## Protein content of cytoplasmic lysate from unstressed Saccharomyces cerevisiae BY4741 (1 to 392 of 784)

Baker's yeast of the laboratory strain BY4741 was grown to mid-log phase in batch culture, fixed with formaldehyde and lysed with glass beads. The unfractionated cytoplasmic lysate was analysed by label-free mass spectrometry. It serves as the whole-cytoplasm reference for sucrose-gradient fractions of the same extracts, which separate monosomes from polysomes.

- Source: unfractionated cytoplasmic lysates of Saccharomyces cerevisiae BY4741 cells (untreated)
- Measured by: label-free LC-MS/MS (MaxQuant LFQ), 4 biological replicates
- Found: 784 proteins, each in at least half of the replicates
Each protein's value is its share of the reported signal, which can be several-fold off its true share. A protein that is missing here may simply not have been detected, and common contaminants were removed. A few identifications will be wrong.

PDC1 [P06169]: 7.8%; CDC19 [P00549]: 6.7%; ADH1 [P00330]: 4.7%; TEF1 [P02994]: 4.5%; ENO2 [P00925]: 4.2%; PGK1 [P00560]: 4%; TDH3 [P00359]: 3.6%; EFT1 [P32324]: 3.4%; FBA1 [P14540]: 1.8%; GPM1 [P00950]: 1.8%; FAS1 [P07149]: 1.5%; TPI1 [P00942]: 1.4%; MET6 [P05694]: 1.3%; ALD6 [P54115]: 1.3%; PGI1 [P12709]: 1.3%.
YEF3 [P16521]: 1.1%; AHP1 [P38013]: 0.97%; FAS2 [P19097]: 0.94%; RPS3 [P05750]: 0.91%; ASC1 [P38011]: 0.9%; TIF1 [P10081]: 0.77%; ACT1 [P60010]: 0.73%; SAH1 [P39954]: 0.7%; RPS18B/RPS18A [P0CX56]: 0.7%; PFK1 [P16861]: 0.68%; TKL1 [P23254]: 0.67%; RPS5 [P26783]: 0.56%; ADE6 [P38972]: 0.55%; SSE1 [P32589]: 0.54%; TEF4 [P36008]: 0.53%.
RPP0 [P05317]: 0.53%; RPL3 [P14126]: 0.51%; ILV5 [P06168]: 0.5%; URA2 [P07259]: 0.5%; RPS8B/RPS8A [P0CX40]: 0.48%; PFK2 [P16862]: 0.48%; ACC1 [Q00955]: 0.48%; HXK2 [P04807]: 0.45%; RPL10 [P41805]: 0.42%; RPL20B/RPL20A [P0CX24]: 0.42%; SHM2 [P37291]: 0.41%; VMA1 [P17255]: 0.4%; PSA1 [P41940]: 0.37%; RPS20 [P38701]: 0.36%; RPS6B/RPS6A [P0CX38]: 0.36%.
RPS4B/RPS4A [P0CX36]: 0.34%; GND1 [P38720]: 0.34%; RPL11B/RPL11A [Q3E757]: 0.33%; HSC82 [P15108]: 0.33%; CDC60 [P26637]: 0.32%; RPS13 [P05756]: 0.31%; RPS11B/RPS11A [P0CX48]: 0.31%; THR4 [P16120]: 0.3%; SSZ1 [P38788]: 0.3%; ILS1 [P09436]: 0.3%; GUS1 [P46655]: 0.3%; RPL5 [P26321]: 0.29%; THS1 [P04801]: 0.29%; SSC1 [P0CS90]: 0.29%; RPL18B/RPL18A [P0CX50]: 0.29%.
TAL1 [P15019]: 0.28%; RPL16B [P26785]: 0.27%; IPP1 [P00817]: 0.26%; ADO1 [P47143]: 0.26%; OLA1 [P38219]: 0.26%; VAS1 [P07806]: 0.26%; TSA1 [P34760]: 0.25%; DPS1 [P04802]: 0.25%; VMA2 [P16140]: 0.25%; RPL2B/RPL2A [P0CX46]: 0.25%; RPS2 [P25443]: 0.25%; CPR1 [P14832]: 0.24%; HSP60 [P19882]: 0.24%; CYS4 [P32582]: 0.24%; RPL30 [P14120]: 0.24%.
HOM6 [P31116]: 0.24%; YDR341C [Q05506]: 0.24%; EFB1 [P32471]: 0.23%; PAB1 [P04147]: 0.23%; ADE17 [P38009]: 0.23%; SSA2 [P10592]: 0.22%; RPL25 [P04456]: 0.22%; ADE3 [P07245]: 0.21%; ARO1 [P08566]: 0.21%; GRS1 [P38088]: 0.21%; RPL19B/RPL19A [P0CX83]: 0.21%; RPL1B/RPL1A [P0CX44]: 0.21%; ALA1 [P40825]: 0.21%; SES1 [P07284]: 0.2%; CPA2 [P03965]: 0.2%.
RPS16B/RPS16A [P0CX52]: 0.2%; DED81 [P38707]: 0.2%; RPL12B/RPL12A [P0CX54]: 0.2%; RPS12 [P48589]: 0.19%; ADE57 [P07244]: 0.19%; RPS22B/RPS22A [Q3E7Y3]: 0.19%; KAP123 [P40069]: 0.19%; SEC53 [P07283]: 0.19%; RPS24B/RPS24A [P0CX32]: 0.19%; UBA1 [P22515]: 0.18%; YHR020W [P38708]: 0.18%; RPS17B/RPS17A [P14127]: 0.18%; TDH2 [P00358]: 0.18%; GDH1 [P07262]: 0.17%; CYS3 [P31373]: 0.16%.
ERG10 [P41338]: 0.16%; ADE13 [Q05911]: 0.16%; ARO8 [P53090]: 0.16%; RPL27A/RPL27B [P0C2H6]: 0.16%; APE2 [P32454]: 0.16%; RNR4 [P49723]: 0.16%; OYE2 [Q03558]: 0.15%; HIS4 [P00815]: 0.15%; GLN4 [P13188]: 0.15%; CDC48 [P25694]: 0.15%; RPS1B [P23248]: 0.15%; RPS31/RPL40B/RPL40A/… [P05759]: 0.14%; SSA1 [P10591]: 0.14%; RPS15 [Q01855]: 0.14%; KRS1 [P15180]: 0.14%.
ASN2 [P49090]: 0.14%; GPP1 [P41277]: 0.14%; ERG13 [P54839]: 0.14%; GUA1 [P38625]: 0.14%; TMA19 [P35691]: 0.13%; RPS7A [P26786]: 0.13%; FRS1 [P15624]: 0.12%; ACS2 [P52910]: 0.12%; TRP5 [P00931]: 0.12%; RPL23B/RPL23A [P0CX42]: 0.12%; ACO1 [P19414]: 0.12%; GLT1 [Q12680]: 0.12%; SAM1 [P10659]: 0.12%; SSB1 [P11484]: 0.11%; ENO1 [P00924]: 0.11%.
MES1 [P00958]: 0.11%; LEU1 [P07264]: 0.11%; SSB2 [P40150]: 0.11%; FUR1 [P18562]: 0.11%; SER1 [P33330]: 0.1%; UGP1 [P32861]: 0.1%; RPL16A [P26784]: 0.1%; URA1 [P28272]: 0.097%; RPL32 [P38061]: 0.096%; RPL28 [P02406]: 0.096%; TYS1 [P36421]: 0.095%; CHC1 [P22137]: 0.093%; BMH1 [P29311]: 0.092%; TDH1 [P00360]: 0.092%; HSP104 [P31539]: 0.091%.
DLD3 [P39976]: 0.091%; RPS1A [P33442]: 0.09%; IDP1 [P21954]: 0.09%; SPE3 [Q12074]: 0.089%; COF1 [Q03048]: 0.089%; RPS23B/RPS23A [P0CX30]: 0.088%; FRS2 [P15625]: 0.086%; ZWF1 [P11412]: 0.086%; GCD11 [P32481]: 0.085%; GLN1 [P32288]: 0.085%; TRR1 [P29509]: 0.084%; SHM1 [P37292]: 0.083%; SAM2 [P19358]: 0.083%; RPL35B/RPL35A [P0CX85]: 0.083%; RPS7B [P48164]: 0.082%.
HOM2 [P13663]: 0.082%; HTS1 [P07263]: 0.081%; RPS27B/RPS27A [P38711]: 0.079%; SUB2 [Q07478]: 0.078%; FPR1 [P20081]: 0.078%; RPS25A/RPS25B [Q3E792]: 0.078%; GCN1 [P33892]: 0.077%; YNL134C [P53912]: 0.076%; GLK1 [P17709]: 0.076%; RPO21 [P04050]: 0.075%; HIS1 [P00498]: 0.074%; STM1 [P39015]: 0.073%; APE3 [P37302]: 0.071%; ILV3 [P39522]: 0.071%; YDL124W [Q07551]: 0.071%.
RNR1 [P21524]: 0.07%; HSP82 [P02829]: 0.07%; IMD3 [P50095]: 0.069%; TSL1 [P38427]: 0.069%; DAK1 [P54838]: 0.069%; ADH6 [Q04894]: 0.069%; MVD1 [P32377]: 0.067%; ERG20 [P08524]: 0.067%; ADE12 [P80210]: 0.067%; GLY1 [P37303]: 0.067%; AAT2 [P23542]: 0.065%; RPS26A/RPS26B [P39938]: 0.065%; ATP1 [P07251]: 0.064%; ARC1 [P46672]: 0.064%; PDI1 [P17967]: 0.064%.
PMI40 [P29952]: 0.063%; YNL247W [P53852]: 0.063%; SOD1 [P00445]: 0.062%; CAM1 [P29547]: 0.061%; CAP1 [P28495]: 0.061%; YMR226C [Q05016]: 0.061%; PRT1 [P06103]: 0.061%; SEC14 [P24280]: 0.061%; BMH2 [P34730]: 0.061%; YMR099C [Q03161]: 0.061%; ZUO1 [P32527]: 0.061%; THR1 [P17423]: 0.061%; STI1 [P15705]: 0.06%; WTM1 [Q12363]: 0.06%; RPL9A [P05738]: 0.06%.
SEC27 [P41811]: 0.06%; ARA1 [P38115]: 0.06%; RLI1 [Q03195]: 0.06%; ARO4 [P32449]: 0.06%; DUG1 [P43616]: 0.06%; BAT1 [P38891]: 0.059%; DYS1 [P38791]: 0.059%; RIB4 [P50861]: 0.058%; DBP2 [P24783]: 0.058%; HRI1 [Q05905]: 0.058%; RPG1 [P38249]: 0.057%; ATP2 [P00830]: 0.056%; ABP1 [P15891]: 0.056%; GUK1 [P15454]: 0.056%; RNA1 [P11745]: 0.056%.
AIP1 [P46680]: 0.055%; ASN1 [P49089]: 0.055%; HXK1 [P04806]: 0.054%; DED1 [P06634]: 0.054%; ARG1 [P22768]: 0.054%; RPN1 [P38764]: 0.054%; CLU1 [Q03690]: 0.053%; ARB1 [P40024]: 0.053%; RPL22A [P05749]: 0.053%; RPN2 [P32565]: 0.051%; URA5 [P13298]: 0.051%; TUB2 [P02557]: 0.051%; RNR2 [P09938]: 0.051%; PRO2 [P54885]: 0.051%; RPS10A/RPS10B [Q08745]: 0.05%.
MMF1 [P40185]: 0.05%; HYP2 [P23301]: 0.049%; CCT2 [P39076]: 0.049%; LYS2 [P07702]: 0.049%; ADE2 [P21264]: 0.048%; RPL34A/RPL34B [P87262]: 0.048%; ALD4 [P46367]: 0.048%; COP1 [P53622]: 0.048%; ADE4 [P04046]: 0.047%; TPS1 [Q00764]: 0.045%; GLR1 [P41921]: 0.045%; ADE16 [P54113]: 0.044%; TIF34 [P40217]: 0.044%; TPS2 [P31688]: 0.044%; ADE1 [P27616]: 0.044%.
RPL33A [P05744]: 0.043%; SCP160 [P06105]: 0.043%; GRE3 [P38715]: 0.043%; IMD4 [P50094]: 0.043%; CCT8 [P47079]: 0.043%; RPL6A [Q02326]: 0.042%; RPL8B [P29453]: 0.042%; ARG4 [P04076]: 0.041%; NIP1 [P32497]: 0.041%; VMA5 [P31412]: 0.04%; RPL15A [P05748]: 0.04%; POL30 [P15873]: 0.04%; SEC23 [P15303]: 0.04%; GFA1 [P14742]: 0.039%; RPL38 [P49167]: 0.039%.
PDB1 [P32473]: 0.038%; FRD1 [P32614]: 0.038%; CRM1 [P30822]: 0.037%; CCT7 [P42943]: 0.037%; GDI1 [P39958]: 0.037%; LEU4 [P06208]: 0.037%; YPR1 [Q12458]: 0.037%; ARO2 [P28777]: 0.036%; NEW1 [Q08972]: 0.036%; SHB17 [P36136]: 0.036%; VPS1 [P21576]: 0.036%; URA4 [P20051]: 0.036%; ILV2 [P07342]: 0.035%; CCT3 [P39077]: 0.035%; PFY1 [P07274]: 0.035%.
RPL43B/RPL43A [P0CX26]: 0.035%; ADK1 [P07170]: 0.035%; NPT1 [P39683]: 0.035%; SAC6 [P32599]: 0.034%; YHB1 [P39676]: 0.033%; MAE1 [P36013]: 0.032%; CCT4 [P39078]: 0.032%; FUN12 [P39730]: 0.032%; IDH2 [P28241]: 0.032%; WRS1 [Q12109]: 0.032%; TRP2 [P00899]: 0.032%; CCT6 [P39079]: 0.031%; SEC21 [P32074]: 0.03%; HPT1 [Q04178]: 0.03%; ILV1 [P00927]: 0.029%.
AAP1 [P37898]: 0.029%; CDC33 [P07260]: 0.029%; SCL1 [P21243]: 0.029%; RPL6B [P05739]: 0.029%; TCP1 [P12612]: 0.029%; PDA1 [P16387]: 0.028%; EXG1 [P23776]: 0.028%; KES1 [P35844]: 0.028%; APA1 [P16550]: 0.028%; MIS1 [P09440]: 0.028%; HIS7 [P33734]: 0.028%; EGD2 [P38879]: 0.028%; SOL3 [P38858]: 0.027%; SPT16 [P32558]: 0.027%; SUP45 [P12385]: 0.026%.
YLR179C [Q06252]: 0.026%; YER156C [P40093]: 0.025%; PAA1 [Q12447]: 0.025%; URA7 [P28274]: 0.025%; IDI1 [P15496]: 0.025%; RPT1 [P33299]: 0.025%; SSD1 [P24276]: 0.025%; RPL17A [P05740]: 0.025%; CPR6 [P53691]: 0.025%; RPN3 [P40016]: 0.024%; PMR1 [P13586]: 0.024%; SEC24 [P40482]: 0.024%; KAR2 [P16474]: 0.024%; NCL1 [P38205]: 0.024%; RPP2A [P05319]: 0.024%.
ARC40 [P38328]: 0.024%; PMA1/PMA2 [P05030]: 0.024%; PRE5 [P40302]: 0.024%; SUI2 [P20459]: 0.024%; ARF1 [P11076]: 0.024%; IDH1 [P28834]: 0.024%; RPP2B [P02400]: 0.024%; TRX2 [P22803]: 0.023%; RPA190 [P10964]: 0.023%; SXM1 [Q04175]: 0.023%; YPL225W [Q08971]: 0.022%; PIL1 [P53252]: 0.022%; ILV6 [P25605]: 0.022%; ARP3 [P47117]: 0.022%; APT1 [P49435]: 0.022%.
GVP36 [P40531]: 0.022%; SRO9 [P25567]: 0.022%; ARC35 [P53731]: 0.021%; MRI1 [Q06489]: 0.021%; PGM1 [P33401]: 0.021%; ADH3 [P07246]: 0.021%; LYS9 [P38999]: 0.021%; PRE4 [P30657]: 0.021%; GPD1 [Q00055]: 0.021%; FKS1 [P38631]: 0.02%; RPA135 [P22138]: 0.02%; RPS0B [P46654]: 0.02%; NIF3 [P53081]: 0.019%; SUP35 [P05453]: 0.019%; ARX1 [Q03862]: 0.019%.
CCT5 [P40413]: 0.019%; YGR054W [P53235]: 0.019%; YNK1 [P36010]: 0.019%; PNC1 [P53184]: 0.018%; YMR315W [Q04869]: 0.018%; TRP3 [P00937]: 0.018%; RPL8A [P17076]: 0.018%; RPT6 [Q01939]: 0.018%; NAT1 [P12945]: 0.018%; GCV2 [P49095]: 0.017%; PRE6 [P40303]: 0.017%; XRN1 [P22147]: 0.017%; RPL24A [P04449]: 0.017%; VMA13 [P41807]: 0.017%; SEC26 [P41810]: 0.017%.
PUB1 [P32588]: 0.016%; RPS30B/RPS30A [P0CX34]: 0.016%; ARP2 [P32381]: 0.016%; ERG6 [P25087]: 0.016%; CIT1 [P00890]: 0.016%; RPL9B [P51401]: 0.016%; PRE2 [P30656]: 0.016%; TIF35 [Q04067]: 0.016%; RPT5 [P33297]: 0.016%; PRS1 [P32895]: 0.016%; TIF5 [P38431]: 0.016%; PDX3 [P38075]: 0.016%; LIA1 [P47120]: 0.016%; RPB2 [P08518]: 0.015%; PRS5 [Q12265]: 0.015%.
PUP2 [P32379]: 0.015%; MDN1 [Q12019]: 0.015%.

Glycolytic and fermentative enzymes lead the list: pyruvate decarboxylase, pyruvate kinase, alcohol dehydrogenase, enolase, phosphoglycerate kinase and GAPDH, as expected for yeast fermenting glucose. Translation elongation factors eEF1A, eEF2 and eEF3 also rank high, together with many ribosomal proteins.